## TOMM70 TPR_REGION domain-containing protein, Cavia porcellus

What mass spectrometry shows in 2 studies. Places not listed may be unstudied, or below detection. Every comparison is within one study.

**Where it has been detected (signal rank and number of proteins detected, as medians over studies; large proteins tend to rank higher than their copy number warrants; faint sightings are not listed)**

sclera	no. 310 of 6100 (1 study)
retina	no. 340 of 6600 (1 study)
choroid	no. 490 of 6700 (1 study)
cochlea	no. 830 of 1300 (1 study)